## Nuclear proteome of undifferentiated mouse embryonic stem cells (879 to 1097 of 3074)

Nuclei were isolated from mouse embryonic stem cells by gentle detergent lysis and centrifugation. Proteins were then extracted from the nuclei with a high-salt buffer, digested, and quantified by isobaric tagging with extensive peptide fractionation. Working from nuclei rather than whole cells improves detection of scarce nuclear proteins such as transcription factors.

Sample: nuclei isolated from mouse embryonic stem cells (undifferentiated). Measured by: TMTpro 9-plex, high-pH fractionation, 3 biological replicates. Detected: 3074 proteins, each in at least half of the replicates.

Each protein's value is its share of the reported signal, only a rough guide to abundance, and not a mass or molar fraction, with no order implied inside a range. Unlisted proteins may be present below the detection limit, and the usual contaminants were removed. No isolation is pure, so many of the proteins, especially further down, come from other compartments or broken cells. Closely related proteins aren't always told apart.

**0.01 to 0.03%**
Abcf2 (ATP-binding cassette sub-family F member 2) [Q99LE6]; Adh5 (Alcohol dehydrogenase class-3) [P28474]: usual location: cytoplasm; Adnp2 (Activity-dependent neuroprotector homeobox protein 2) [Q8CHC8]: usual location: nucleus; Akap9 (A-kinase anchor protein 9) [E9QQ10]; Aldh2 (Aldehyde dehydrogenase, mitochondrial) [P47738]: usual location: mitochondrion; Anapc7 (Anaphase-promoting complex subunit 7) [D3YU58]; Ap2b1 (AP complex subunit beta) [H3BKM0]; Arid4b (AT-rich interactive domain-containing protein 4B) [A2CG63]: usual location: nucleus; Arid5b (AT-rich interactive domain-containing protein 5B) [Q8BM75]: usual location: nucleus; Atf2 (Cyclic AMP-dependent transcription factor ATF-2) [P16951]: usual location: nucleus and cytoplasm; Atic (Bifunctional purine biosynthesis protein ATIC) [Q9CWJ9]: usual location: cytoplasm and cytosol; Atm (Serine-protein kinase ATM) [B9EHX4]; Atp1a1 (Sodium/potassium-transporting ATPase subunit alpha-1) [Q8VDN2]: usual location: cell membrane and basolateral cell membrane; Aurkb (Aurora kinase B) [O70126]: usual location: nucleus and chromosome; Bclaf3 (BCLAF1 and THRAP3 family member 3) [A2AG58]: usual location: mitochondrion; Bend3 (BEN domain-containing protein 3) [Q6PAL0]: usual location: nucleus and nucleolus; Bnc2 (Zinc finger protein basonuclin-2) [Q8BMQ3]: usual location: nucleus; Brix1 (Ribosome biogenesis protein BRX1 homolog) [Q9DCA5]: usual location: nucleus and nucleolus; Bub3 (Mitotic checkpoint protein BUB3) [A0A140LHA2]; Bzw1 (Basic leucine zipper and W2 domain-containing protein 1) [A0A087WQS2]; C1qbp (Complement component 1 Q subcomponent-binding protein, mitochondrial) [Q8R5L1]; Caprin1 (Caprin-1) [Q60865]: usual location: cytoplasm and cytoplasmic ribonucleoprotein granule; Cars1 (Cysteine--tRNA ligase, cytoplasmic) [Q9ER72]: usual location: cytoplasm; Cc2d1b (Coiled-coil and C2 domain-containing protein 1B) [Q8BRN9]: usual location: nucleus.
Ccdc12 (Coiled-coil domain-containing protein 12) [Q8R344]; Cdca7 (Cell division cycle-associated protein 7) [Q9D0M2]: usual location: nucleus and cytoplasm; Cdk1 (Cyclin-dependent kinase 1) [P11440]: usual location: nucleus and cytoplasm; Cdk11b (Cyclin-dependent kinase 11B) [A2A9P6]; Cdk5rap2 (CDK5 regulatory subunit-associated protein 2) [Q8K389]: usual location: cytoplasm and cytoskeleton; Cdkn2aip (CDKN2A-interacting protein) [Q8BI72]: usual location: nucleus and nucleoplasm; Cenpc (Centromere protein C) [P49452]: usual location: nucleus and chromosome; Cenpu (Centromere protein U) [Q8C4M7]: usual location: cytoplasm and nucleus; Cep152 (Centrosomal protein of 152 kDa) [A2AUM9]: usual location: cytoplasm and cytoskeleton; Cgnl1 (Cingulin-like protein 1) [Q6AW69]: usual location: cell junction and tight junction; Chmp2a (Charged multivesicular body protein 2a) [Q9DB34]: usual location: late endosome membrane and cytoplasm; Chmp4b (Charged multivesicular body protein 4b) [Q9D8B3]: usual location: cytoplasm and cytosol; Cnn3 (Calponin-3) [Q9DAW9]; Cpsf2 (Cleavage and polyadenylation specificity factor subunit 2) [O35218]: usual location: nucleus; Crmp1 (Crmp1 protein) [Q6P1J1]; Crnkl1 (Crooked neck-like protein 1) [P63154]: usual location: nucleus; Ctr9 (RNA polymerase-associated protein CTR9 homolog) [Q62018]: usual location: nucleus; Dars1 (Aspartate--tRNA ligase, cytoplasmic) [Q922B2]: usual location: cytoplasm; Dctn3 (Dynactin subunit 3) [Q9Z0Y1]: usual location: cytoplasm and cytoskeleton; Ddx47 (Probable ATP-dependent RNA helicase DDX47) [Q9CWX9]: usual location: nucleus and nucleolus; Ddx51 (ATP-dependent RNA helicase DDX51) [Q6P9R1]: usual location: nucleus and nucleolus; Dhx37 (DEAH (Asp-Glu-Ala-His) box polypeptide 37) [Q6NZL1]; Diaph1 (Protein diaphanous homolog 1) [E9PV41]; Dpy30 (Protein dpy-30 homolog) [Q99LT0]: usual location: nucleus and Golgi.
Dstn (Destrin) [Q9R0P5]; Dynll1 (Dynein light chain 1, cytoplasmic) [P63168]: usual location: cytoplasm and cytoskeleton; E2f4 (Transcription factor E2F4) [Q8R0K9]: usual location: nucleus; Edf1 (Endothelial differentiation-related factor 1) [Q9JMG1]: usual location: cytoplasm and nucleus; Eif1a (Eukaryotic translation initiation factor 4C) [A0A494BB95]; Eif2s1 (Eukaryotic translation initiation factor 2 subunit 1) [Q6ZWX6]: usual location: cytoplasm and stress granule; Eif4b (Eukaryotic translation initiation factor 4B) [Q8BGD9]; Eif4h (Eukaryotic translation initiation factor 4H) [Q9WUK2]: usual location: cytoplasm and perinuclear region; Eif5 (Eukaryotic translation initiation factor 5) [P59325]: usual location: cytoplasm; Eif5b (Eukaryotic translation initiation factor 5B) [Q05D44]: usual location: cytoplasm; Eprs1 (Bifunctional glutamate/proline--tRNA ligase) [Q8CGC7]: usual location: cytoplasm and cytosol; Exosc3 (Exosome complex component RRP40) [Q7TQK4]: usual location: cytoplasm and nucleus; Fancd2 (Fanconi anemia group D2 protein homolog) [Q80V62]: usual location: nucleus; Fanci (Fanconi anemia group I protein homolog) [Q8K368]: usual location: nucleus and cytoplasm; Fkbp3 (Peptidyl-prolyl cis-trans isomerase FKBP3) [Q62446]: usual location: nucleus; Fnbp4 (Formin-binding protein 4) [A0A0R4IZZ6]; Frg1 (Protein FRG1) [P97376]: usual location: nucleus and cajal body; Gdi2 (Rab GDP dissociation inhibitor beta) [Q61598]: usual location: cytoplasm and membrane; Glg1 (Golgi apparatus protein 1) [F8WHM5]; Gm29609 (Predicted gene 29609) [Q3UU56]; Gmeb1 (Glucocorticoid modulatory element-binding protein 1) [Q9JL60]: usual location: nucleus and cytoplasm; Golgb1 (Golgi autoantigen, golgin subfamily b, macrogolgin 1) [E9QAH1]; Gpatch1 (G patch domain-containing protein 1) [Q9DBM1]; Gtf2h1 (General transcription factor IIH subunit 1) [E9QKD9].
Gtf3c3 (General transcription factor IIIC, polypeptide 3) [Q3TMP1]; Gtf3c4 (General transcription factor 3C polypeptide 4) [Q8BMQ2]: usual location: nucleus; Gtf3c5 (General transcription factor 3C polypeptide 5) [Q8R2T8]: usual location: nucleus; Hira (Protein HIRA) [Q61666]: usual location: nucleus and pml body; Hirip3 (HIRA-interacting protein 3) [Q8BLH7]: usual location: nucleus; Hsp90b1 (Endoplasmin) [P08113]: usual location: endoplasmic reticulum and sarcoplasmic reticulum lumen; Imp4 (U3 small nucleolar ribonucleoprotein protein IMP4) [Q8VHZ7]: usual location: nucleus and nucleolus; Ing5 (Inhibitor of growth protein 5) [Q9D8Y8]: usual location: nucleus and chromosome; Ints14 (Integrator complex subunit 14) [Q8R3P6]: usual location: nucleus; Ints4 (Integrator complex subunit 4) [Q8CIM8]: usual location: nucleus and cytoplasm; Irf2bp1 (Interferon regulatory factor 2-binding protein 1) [Q8R3Y8]: usual location: nucleus; Kansl1 (KAT8 regulatory NSL complex subunit 1) [Q80TG1]: usual location: nucleus and chromosome; Kat6b (Histone acetyltransferase) [A0A5F8MQ39]; Kdm2a (Lysine-specific demethylase 2A) [P59997]: usual location: nucleus and nucleoplasm; Kif18b (Kinesin-like protein KIF18B) [Q6PFD6]: usual location: nucleus and cytoplasm; Kif23 (Kinesin-like protein KIF23) [E9Q5G3]: usual location: nucleus and cytoplasm; Kmt2b (Histone-lysine N-methyltransferase 2B) [O08550]: usual location: nucleus; Kmt2d ([Histone H3]-lysine(4) N-trimethyltransferase) [A0A0A0MQ73]; Knop1 (Lysine-rich nucleolar protein 1) [Q9Z2Q2]: usual location: nucleus and nucleolus; Kpna4 (Importin subunit alpha-3) [O35343]: usual location: cytoplasm and nucleus; Kras (GTPase KRas) [P32883]: usual location: cell membrane and endomembrane system; Krt19 (Keratin, type I cytoskeletal 19) [P19001]; Ktn1 (Kinectin) [A0A087WQI3]; Leo1 (RNA polymerase-associated protein LEO1) [Q5XJE5]: usual location: nucleus.
Lmo7 (LIM domain only 7) [E9PYF4]; Lonp1 (Lon protease homolog, mitochondrial) [Q8CGK3]: usual location: mitochondrion; Lrrc47 (Leucine-rich repeat-containing protein 47) [Q505F5]; Lsm2 (U6 snRNA-associated Sm-like protein LSm2) [O35900]: usual location: nucleus; Luc7l (Putative RNA-binding protein Luc7-like 1) [Q9CYI4]; Manf (Armet protein) [Q80ZP8]; Map2k1 (Dual specificity mitogen-activated protein kinase kinase 1) [P31938]: usual location: cytoplasm and cytoskeleton; Mcrs1 (Microspherule protein 1) [Q99L90]: usual location: nucleus and nucleolus; Metap1 (Methionine aminopeptidase 1) [Q8BP48]: usual location: cytoplasm; Metap2 (Methionine aminopeptidase 2) [O08663]: usual location: cytoplasm; Mideas (Mitotic deacetylase-associated SANT domain protein) [E9Q2I4]; Morf4l1 (Mortality factor 4-like protein 1) [P60762]: usual location: nucleus; Msn (Moesin) [P26041]: usual location: cell membrane and cytoplasm; Mybl2 (Myb-related protein B) [P48972]: usual location: nucleus; Mycn (N-myc proto-oncogene protein) [P03966]: usual location: nucleus; Myo1c (Unconventional myosin-Ic) [Q9WTI7]: usual location: cytoplasm and nucleus; Myo5a (Unconventional myosin-Va) [Q99104]; Nanog (Homeobox protein NANOG) [Q80Z64]: usual location: nucleus; Nbn (Nibrin) [Q9R207]: usual location: nucleus and chromosome; Ncapg (Non-SMC condensin I complex, subunit G) [E9PWG6]; Ncor1 (Nuclear receptor corepressor 1) [E9Q2B2]; Nexn (Nexilin) [A0A0G2JEX1]; Nmt1 (Glycylpeptide N-tetradecanoyltransferase 1) [O70310]: usual location: cytoplasm and cytosol; Nol11 (Nucleolar protein 11) [Q8BJW5]: usual location: nucleus and nucleolus.
Nop53 (Ribosome biogenesis protein NOP53) [Q8BK35]: usual location: nucleus and nucleolus; Nup58 (Nucleoporin p58/p45) [Q8R332]: usual location: nucleus and nuclear pore complex; Nup85 (Nuclear pore complex protein Nup85) [Q8R480]: usual location: nucleus and nuclear pore complex; P4hb (Protein disulfide-isomerase) [P09103]: usual location: endoplasmic reticulum and melanosome; Paxbp1 (PAX3- and PAX7-binding protein 1) [P58501]: usual location: nucleus; Pcf11 (Pre-mRNA cleavage complex 2 protein Pcf11) [G3X9Z4]: usual location: nucleus; Pcgf6 (Polycomb group RING finger protein 6) [Q99NA9]: usual location: nucleus; Pclaf (PCNA-associated factor) [Q9CQX4]: usual location: nucleus and cytoplasm; Pdlim7 (PDZ and LIM domain protein 7) [Q3TJD7]: usual location: cytoplasm and cytoskeleton; Pfn1 (Profilin-1) [P62962]: usual location: cytoplasm and cytoskeleton; Phf20 (PHD finger protein 20) [Q8BLG0]: usual location: nucleus; Pin1 (Peptidyl-prolyl cis-trans isomerase NIMA-interacting 1) [Q9QUR7]: usual location: nucleus and cytoplasm; Plrg1 (Pleiotropic regulator 1) [Q922V4]: usual location: nucleus; Pnkp (Bifunctional polynucleotide phosphatase/kinase) [Q9JLV6]: usual location: nucleus; Pno1 (RNA-binding protein PNO1) [Q9CPS7]: usual location: nucleus and nucleolus; Pola1 (DNA polymerase alpha catalytic subunit) [P33609]: usual location: nucleus and cytoplasm; Polr1f (DNA-directed RNA polymerase I subunit RPA43) [Q78WZ7]: usual location: nucleus and nucleolus; Polr1h (DNA-directed RNA polymerase I subunit RPA12) [Q791N7]: usual location: nucleus and nucleolus; Pom121 (Nuclear envelope pore membrane protein POM 121) [Q8K3Z9]: usual location: nucleus and nuclear pore complex; Prcc (Papillary Renal Cell carcinoma (Translocation-associated)) [Q9EQC8]; Prpf4 (U4/U6 small nuclear ribonucleoprotein Prp4) [Q9DAW6]: usual location: nucleus; Prrc2c (Protein PRRC2C) [A0A0A0MQ79]; Psma4 (Proteasome subunit alpha type-4) [Q9R1P0]: usual location: cytoplasm and nucleus; Psma6 (Proteasome subunit alpha type-6) [Q9QUM9]: usual location: cytoplasm and nucleus.
Psmc1 (26S proteasome regulatory subunit 4) [P62192]: usual location: cytoplasm and nucleus; Psmd12 (26S proteasome non-ATPase regulatory subunit 12) [Q9D8W5]; Ptges3 (Prostaglandin E synthase 3) [Q9R0Q7]: usual location: cytoplasm; Pwwp3a (PWWP domain-containing DNA repair factor 3A) [Q6DID5]: usual location: nucleus; Q80X32 (UPF0461 protein C5orf24 homolog); Q922M7 (Ashwin): usual location: nucleus; Qki (KH domain-containing RNA-binding protein QKI) [Q9QYS9]: usual location: cytoplasm and nucleus; Raver1 (Ribonucleoprotein PTB-binding 1) [Q9CW46]: usual location: nucleus and cytoplasm; Rbbp5 (Retinoblastoma-binding protein 5) [A0A0R4J2B6]; Rbm27 (RNA-binding protein 27) [Q5SFM8]: usual location: cytoplasm and nucleus; Rbm8a (RNA-binding protein 8A) [A0A0G2JFX7]; Rbpj (Recombining-binding protein suppressor of hairless) [E9Q7W0]; Rbpms (RNA-binding protein with multiple-splicing) [T1ECW4]; Rcc2 (Protein RCC2) [Q8BK67]: usual location: nucleus and nucleolus; Rdx (Radixin) [P26043]: usual location: cell membrane and cytoplasm; Rfc1 (Replication factor C subunit 1) [A0A0N5E9G7]; Rfc3 (Replication factor C subunit 3) [Q8R323]: usual location: nucleus; Rfx1 (MHC class II regulatory factor RFX1) [P48377]: usual location: nucleus; Rock2 (Rho-associated protein kinase 2) [P70336]: usual location: cytoplasm and cell membrane; Rpl13 (Large ribosomal subunit protein eL13) [P47963]: usual location: cytoplasm; Rpl19 (Large ribosomal subunit protein eL19) [P84099]: usual location: cytoplasm; Rprd1b (Regulation of nuclear pre-mRNA domain-containing protein 1B) [Q9CSU0]: usual location: nucleus; Rps13 (Small ribosomal subunit protein uS15) [P62301]: usual location: cytoplasm and nucleus; Rps3 (Small ribosomal subunit protein uS3) [P62908]: usual location: cytoplasm and nucleus.
Rrp8 (Ribosomal RNA-processing protein 8) [E9PVA2]; Rtcb (RNA-splicing ligase RtcB homolog) [Q99LF4]: usual location: nucleus and cytoplasm; Rxrb (Retinoic acid receptor RXR-beta) [Q3TWJ1]; Sars (Seryl-tRNA synthetase) [Q8C483]; Sec31a (Protein transport protein Sec31A) [Q3UPL0]: usual location: cytoplasm and cytoplasmic vesicle; Setd1a (Histone-lysine N-methyltransferase SETD1A) [E9PYH6]: usual location: nucleus and chromosome; Sgf29 (SAGA-associated factor 29) [Q9DA08]: usual location: nucleus; Skt (Sickle tail protein) [A2AQ25]: usual location: cytoplasm and cytoskeleton; Smarcd2 (SWI/SNF-related matrix-associated actin-dependent regulator of chromatin subfamily D member 2) [Q99JR8]: usual location: nucleus; Snrpb2 (U2 small nuclear ribonucleoprotein B'') [Q9CQI7]: usual location: nucleus; Sptbn2 (Spectrin beta chain) [Q68FG2]; Srcap (Snf2-related CREBBP activator protein) [A0A087WNX7]; Srp14 (Signal recognition particle 14 kDa protein) [P16254]: usual location: cytoplasm; Srsf3 (Serine/arginine-rich splicing factor 3) [P84104]: usual location: nucleus and cytoplasm; Ssbp1 (Single-stranded DNA-binding protein, mitochondrial) [Q8R2K3]; Syf2 (Pre-mRNA-splicing factor SYF2) [Q9D198]: usual location: nucleus; Tbl1x (F-box-like/WD repeat-containing protein TBL1X) [Q9QXE7]: usual location: nucleus; Tbl1xr1 (F-box-like/WD repeat-containing protein TBL1XR1) [Q8BHJ5]: usual location: nucleus; Tead1 (Transcriptional enhancer factor TEF-1) [F6QIG2]; Tefm (Transcription elongation factor, mitochondrial) [Q5SSK3]: usual location: mitochondrion; Tfap4 (Activator protein 4) [Q9JIZ5]; Tln2 (Talin-2) [A0A1L1SQ51]; Tmod3 (Tropomodulin-3) [Q9JHJ0]: usual location: cytoplasm and cytoskeleton; Tox4 (TOX high mobility group box family member 4) [Q8BU11]: usual location: nucleus and chromosome.
Trir (Telomerase RNA component interacting RNase) [Q9D735]; Trmt1l (TRMT1-like protein) [A0A0R4J0U8]; Ttf2 (Transcription termination factor 2) [Q5NC05]: usual location: cytoplasm and nucleus; Tuba1a (Tubulin alpha-1A chain) [P68369]: usual location: cytoplasm and cytoskeleton; Txlna (Alpha-taxilin) [Q6PAM1]; Uba1 (Ubiquitin-like modifier-activating enzyme 1) [Q02053]: usual location: cytoplasm and mitochondrion; Ubn2 (Ubinuclein-2) [Q80WC1]; Ubp1 (Upstream-binding protein 1) [Q811S7]: usual location: nucleus; Ubxn4 (UBX domain-containing protein 4) [A0A0R4J078]; Usp1 (Ubiquitin carboxyl-terminal hydrolase 1) [Q8BJQ2]: usual location: nucleus; Usp14 (Ubiquitin carboxyl-terminal hydrolase) [E9PYI8]; Utp14b (U3 small nucleolar RNA-associated protein 14 homolog B) [Q6EJB6]: usual location: nucleus and nucleolus; Vdac2 (Outer mitochondrial membrane protein porin 2) [G3UX26]; Virma (Protein virilizer homolog) [A2AIV2]: usual location: nucleus and nucleoplasm; Xrcc6 (ATP-dependent DNA helicase 2 subunit 1) [A0A0R4J187]; Yju2 (Splicing factor YJU2) [Q9D6J3]: usual location: nucleus; Ywhab (14-3-3 protein beta/alpha) [Q9CQV8]: usual location: cytoplasm and melanosome; Zbtb17 (Zinc finger and BTB domain-containing protein 17) [Q60821]: usual location: nucleus; Zcchc8 (Zinc finger CCHC domain-containing protein 8) [Q9CYA6]: usual location: nucleus and nucleoplasm; Zfp808 (Zinc finger protein 808) [B8JJZ4]; Zfx (Zinc finger X-chromosomal protein) [P17012]: usual location: nucleus; Zic3 (Zinc finger protein ZIC 3) [Q62521]: usual location: nucleus and cytoplasm; Znf280c (Zinc finger protein 280C) [Q6P3Y5]: usual location: nucleus; Znf423 (Zinc finger protein 423) [Q80TS5]: usual location: nucleus.
Znf706 (Zinc finger protein 706) [Q9D115]: usual location: cytoplasm and nucleus; Znf740 (Zinc finger protein 740) [Q6NZQ6]: usual location: nucleus; Zscan4c (Zinc finger and SCAN domain containing protein 4C) [Q80VJ6]: usual location: nucleus and chromosome.